LOC_Os12g05430 – 60S ribosomal protein L26-1, putative, expressed in Oryza sativa

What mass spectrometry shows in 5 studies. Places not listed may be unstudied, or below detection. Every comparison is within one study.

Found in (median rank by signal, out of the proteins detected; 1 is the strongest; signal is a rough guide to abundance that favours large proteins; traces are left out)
leaf (Oryza sativa with Magnaporthe oryzae) | no. 560 of 2300 (1 study)
shoot (Oryza sativa with Rhizoctonia solani) | no. 930 of 4300 (1 study)
shoot | no. 990 of 4300 (1 study)
leaf | no. 1300 of 4500 (2 studies, 760 to 1800)
anther | no. 960 of 1600 (1 study)
seedling | no. 2500 of 4200 (1 study)

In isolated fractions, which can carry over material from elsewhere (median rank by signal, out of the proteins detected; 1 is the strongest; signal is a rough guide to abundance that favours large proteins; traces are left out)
shoot, extracellular vesicles | no. 230 of 3900 (1 study)
shoot, extracellular vesicles (Oryza sativa with Rhizoctonia solani) | no. 640 of 3300 (1 study)